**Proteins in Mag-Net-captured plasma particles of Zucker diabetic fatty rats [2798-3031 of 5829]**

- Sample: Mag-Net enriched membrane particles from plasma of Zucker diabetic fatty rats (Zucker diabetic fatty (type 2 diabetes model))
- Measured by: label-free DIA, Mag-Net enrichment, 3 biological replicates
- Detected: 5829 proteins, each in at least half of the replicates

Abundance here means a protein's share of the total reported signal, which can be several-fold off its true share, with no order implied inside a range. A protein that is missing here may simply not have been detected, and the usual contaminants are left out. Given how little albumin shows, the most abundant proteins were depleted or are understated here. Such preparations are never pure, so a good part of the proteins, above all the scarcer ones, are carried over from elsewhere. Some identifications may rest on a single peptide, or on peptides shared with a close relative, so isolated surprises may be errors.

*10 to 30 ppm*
Symbol	Name
Aaas	Aladin WD repeat nucleoporin
AABR07004876.1	Ubiquitin-like protein FUBI-like
Abce1	ATP binding cassette subfamily E member 1
Acap2	Arf-GAP with coiled-coil, ANK repeat and PH domain-containing protein 2
Acot8	Acyl-coenzyme A thioesterase 8
Acox1	Peroxisomal acyl-coenzyme A oxidase 1
Acsf2	Medium-chain acyl-CoA ligase ACSF2, mitochondrial
Acsl6	Long-chain-fatty-acid--CoA ligase 6
Adcy5	Adenylate cyclase type 5
Aftph	Aftiphilin
Akr7a2	Aflatoxin B1 aldehyde reductase member 2
Akt2	RAC-beta serine/threonine-protein kinase
Arl10	ADP-ribosylation factor like GTPase 10
Armh4	Armadillo-like helical domain containing 4
Arpc5l	Actin-related protein 2/3 complex subunit 5-like protein
Asmtl	Acetylserotonin O-methyltransferase-like
Asns	Asparagine synthetase [glutamine-hydrolyzing]
Atg5	Autophagy protein 5
Atp6ap1	V-type proton ATPase subunit S1
Banf1	Barrier-to-autointegration factor
Blnk	B-cell linker protein
Bltp3b	UHRF1 binding protein 1-like
Borcs5	BLOC-1-related complex subunit 5
Bri3bp	Bri3 binding protein
C1qa	Complement C1q subcomponent subunit A
Camlg	Guided entry of tail-anchored proteins factor CAMLG
Ccdc22	Coiled-coil domain-containing protein 22
Ccdc88b	Coiled-coil domain containing 88B
Ccdc90b	Coiled-coil domain-containing protein 90B, mitochondrial
Ccz1	CCZ1 homolog B, vacuolar protein trafficking and biogenesis associated
Cdk5	Cyclin-dependent kinase 5
Cerk	Ceramide kinase
Chordc1	Cysteine and histidine-rich domain-containing protein 1
Cisd1	CDGSH iron-sulfur domain-containing protein 1
Clcn3	H(+)/Cl(-) exchange transporter 3
Cmc2	COX assembly mitochondrial protein
Cnbp	CCHC-type zinc finger nucleic acid binding protein
Cnot3	CCR4-NOT transcription complex, subunit 3
Coa3	Cytochrome c oxidase assembly factor 3
Col5a2	Collagen type V alpha 2 chain
Cox7b	Cytochrome c oxidase subunit 7B, mitochondrial
Cpox	Oxygen-dependent coproporphyrinogen-III oxidase, mitochondrial
Ctdsp1	protein-serine/threonine phosphatase
Cyp20a1	Cytochrome P450 20A1
Dcaf8	DDB1- and CUL4-associated factor 8
Ddx6	DEAD-box helicase 6
Dffa	DNA fragmentation factor subunit alpha
Dhrs1	Dehydrogenase/reductase 1
Dhrs9	Dehydrogenase/reductase SDR family member 9
Dnajc11	DnaJ heat shock protein family (Hsp40) member C11
Dnph1	5-hydroxymethyl-dUMP N-hydrolase
Dpagt1	UDP-N-acetylglucosamine--dolichyl-phosphate N-acetylglucosaminephosphotransferase
Dstyk	Dual serine/threonine and tyrosine protein kinase
Emc3	ER membrane protein complex subunit 3
ENSRNOG00000063422	Ig-like domain-containing protein
ENSRNOG00000065855	Ig-like domain-containing protein
ENSRNOG00000066971	Ig-like domain-containing protein
ENSRNOG00000069071	Ig-like domain-containing protein
Epb41l2	Erythrocyte membrane protein band 4.1-like 2
Ephx2	Bifunctional epoxide hydrolase 2
Epn1	Epsin-1
Erlec1	Endoplasmic reticulum lectin
Exoc2	Exocyst complex component 2
F8a1	40-kDa huntingtin-associated protein
Fam136a	Protein FAM136A
Fat2	Protocadherin Fat 2
Fdft1	Squalene synthase
Fer	Tyrosine-protein kinase Fer
Flad1	FAD synthase
Flot2	Flotillin-2
Focad	Focadhesin
Ftcd	Formimidoyltransferase-cyclodeaminase
Galk1	Galactokinase 1
Gclm	Glutamate--cysteine ligase regulatory subunit
Gdap2	Ganglioside-induced differentiation-associated-protein 2
Gfod1	Glucose-fructose oxidoreductase domain containing 1
Ggt5	Glutathione hydrolase 5 proenzyme
Gimap1	GTPase, IMAP family member 1
Glod4	Glyoxalase domain-containing protein 4
Gnpda2	Glucosamine-6-phosphate isomerase
Golga3	Golgin A3
Gorasp1	Golgi reassembly-stacking protein 1
Gpc1	Glypican-1
Gusb	Beta-glucuronidase
Hal	Histidine ammonia-lyase
Haus8	HAUS augmin-like complex subunit 8
Hsd17b11	Estradiol 17-beta-dehydrogenase 11
Hsdl2	Hydroxysteroid dehydrogenase-like protein 2
Iah1	Isoamyl acetate-hydrolyzing esterase 1 homolog
Idua	Alpha-L-iduronidase
Ifgga2l1	Similar to interferon-inducible GTPase
Igsf1	Immunoglobulin superfamily member 1
Ikbkg	NF-kappa-B essential modulator
Ipo11-ps1	Similar to importin 11
Iqsec1	IQ motif and SEC7 domain-containing protein 1
Itga5	Integrin subunit alpha 5
Itpka	Inositol-trisphosphate 3-kinase A
Itsn2	Intersectin 2
Jam3	Junctional adhesion molecule C
Katnal1	Katanin p60 ATPase-containing subunit A-like 1
Klc2	Kinesin light chain
Lamtor2	Late endosomal/lysosomal adaptor, MAPK and MTOR activator 2
LOC679594	Similar to polyubiquitin
LOC685203	Small membrane A-kinase anchor protein
Lrpprc	Leucine-rich PPR motif-containing protein, mitochondrial
Lsm3	U6 snRNA-associated Sm-like protein LSm3
Lsm7	LSM7 homolog, U6 small nuclear RNA and mRNA degradation associated
Lypla1	Acyl-protein thioesterase 1
Maco1	Macoilin
Man2b1	Alpha-mannosidase
Manbal	Mannosidase beta like
Mapkapk2	non-specific serine/threonine protein kinase
Mbp	Myelin basic protein
Mccc2	Methylcrotonoyl-CoA carboxylase beta chain, mitochondrial
Me1	NADP-dependent malic enzyme
Mesd	LRP chaperone MESD
Mettl9	Methyltransferase like 9
Mia2	MIA SH3 domain ER export factor 2
Mknk1	MAP kinase-interacting serine/threonine-protein kinase 1
Mkrn1	RING-type E3 ubiquitin transferase
Mmgt1	ER membrane protein complex subunit 5
Mroh1	Maestro heat-like repeat family member 1
Mthfs	5-formyltetrahydrofolate cyclo-ligase
Mvb12a	Multivesicular body subunit 12A
Myo5b	Unconventional myosin-Vb
Nap1l5	Nucleosome assembly protein 1-like 5
Ndrg3	Protein NDRG3
Necap2	Adaptin ear-binding coat-associated protein 2
Nfxl1	Nuclear transcription factor, X-box binding-like 1
Nhlrc2	NHL repeat containing 2
Nhlrc3	NHL repeat containing 3
Nln	Neurolysin, mitochondrial
Nod1	Nucleotide-binding oligomerization domain containing 1
Nt5dc3	5'-nucleotidase domain containing 3
Nudcd2	NudC domain-containing protein 2
Nudt5	ADP-sugar pyrophosphatase
Numa1	Nuclear mitotic apparatus protein 1
Olfm1	Noelin
Or1e25	Olfactory receptor
Oxsm	3-oxoacyl-[acyl-carrier-protein] synthase, mitochondrial
Pard3b	Par-3 family cell polarity regulator beta
Parl	Presenilin-associated rhomboid-like protein, mitochondrial
Parp10	Poly [ADP-ribose] polymerase
Pc	Pyruvate carboxylase, mitochondrial
Pdcd2	Programmed cell death protein 2
Pecam1	Platelet endothelial cell adhesion molecule
Pecr	Peroxisomal trans-2-enoyl-CoA reductase
Pgm3	Phosphoacetylglucosamine mutase
Picalm	Phosphatidylinositol-binding clathrin assembly protein
Ppid	Peptidyl-prolyl cis-trans isomerase D
Ppp2r5a	Serine/threonine-protein phosphatase 2A 56 kDa regulatory subunit
Praf2	PRA1 family protein
Prkaa2	5'-AMP-activated protein kinase catalytic subunit alpha-2
Prmt3	Protein arginine N-methyltransferase 3
Prrc2a	Protein PRRC2A
Psme1-ps1	Proteasome (prosome, macropain) activator subunit 1 (PA28 alpha), pseudogene 1
Psmf1	Proteasome inhibitor PI31 subunit
Ptgr3	Zinc binding alcohol dehydrogenase, domain containing 2
Pygb	Glycogen phosphorylase, brain form
R3hdm1	R3H domain containing 1
Ralgapb	Ral GTPase-activating protein subunit beta
Rap2a	Ras-related protein Rap-2
Rbck1	RanBP-type and C3HC4-type zinc finger-containing protein 1
Reep3	Receptor expression-enhancing protein
Resp18	Regulated endocrine-specific protein 18
Rhox3	Reproductive homeobox on X chromosome 3
Rin3	Ras and Rab interactor 3
Rmdn1	Regulator of microtubule dynamics protein 1
Rnf31	RBR-type E3 ubiquitin transferase
Rps20	Small ribosomal subunit protein uS10
Sacs	Sacsin molecular chaperone
Sbf1	SET binding factor 1
Scyl2	SCY1 like pseudokinase 2
Sec23b	Protein transport protein SEC23
Sec63	SEC63 homolog, protein translocation regulator
Sele	E-selectin
Selenot	Thioredoxin reductase-like selenoprotein T
Serbp1	SERPINE1 mRNA-binding protein 1
Sf3b3	Splicing factor 3b, subunit 3
Sh2b1	SH2B adapter protein 1
Shank3	SH3 and multiple ankyrin repeat domains protein 3
Slc1a4	Amino acid transporter
Slc27a1	Long-chain fatty acid transport protein 1
Slc35b3	Solute carrier family 35 member B3
Slc43a1	Solute carrier family 43 member 1
Smg5	Nonsense-mediated mRNA decay factor
Smpd1	Sphingomyelin phosphodiesterase
Smyd5	Histone-lysine N-trimethyltransferase SMYD5
Snx19	Sorting nexin 19
Snx30	Sorting nexin family member 30
Spryd3	SPRY domain containing 3
Spryd7	SPRY domain-containing protein 7
Stat1	Signal transducer and activator of transcription
Stk11	Serine/threonine-protein kinase STK11
Stk17b	Serine/threonine-protein kinase 17B
Strn4	Striatin 4
Stx16	Syntaxin 16
Stx5	Syntaxin-5
Synrg	Synergin gamma
Tab1	TGF-beta activated kinase 1/MAP3K7 binding protein 1
Taldo1	Transaldolase
Tamm41	Phosphatidate cytidylyltransferase, mitochondrial
Tbcc	Tubulin folding cofactor C
Tcaf2c	Protein FAM115C-like
Tex2	Testis expressed 2
Timm10	Mitochondrial import inner membrane translocase subunit Tim10
Tinag	Tubulointerstitial nephritis antigen
Tm6sf1	Transmembrane 6 superfamily member 1
Tmem117	Transmembrane protein 117
Tmem256	Transmembrane protein 256
Tmprss13	Transmembrane serine protease 13
Tnfaip8	TNF alpha induced protein 8
Trim47	Tripartite motif-containing 47
Trip13	Pachytene checkpoint protein 2 homolog
Trpv2	Transient receptor potential cation channel subfamily V member 2
Tsfm	Elongation factor Ts, mitochondrial
Tsku	Tsukushi
Tubb2b	Tubulin beta-2B chain
Tut7	RNA uridylyltransferase
Ubash3a	Ubiquitin associated and SH3 domain containing, A
Ube2f	NEDD8-conjugating enzyme UBE2F
Uchl3	Ubiquitin carboxyl-terminal hydrolase isozyme L3
Vcan	Versican core protein
Vcpip1	Deubiquitinating protein VCPIP1
Vipas39	Spermatogenesis-defective protein 39 homolog
Vps36	Vacuolar protein-sorting-associated protein 36
Vwa5a	von Willebrand factor A domain-containing protein 5A
Wdr45	WD repeat domain phosphoinositide-interacting protein 4
Wdr48	WD repeat-containing protein 48
Wdr6	tRNA (34-2'-O)-methyltransferase regulator WDR6
Wwox	WW domain-containing oxidoreductase
Yif1a	Protein YIF1
Yif1b	Protein YIF1B
Yipf1	Protein YIPF1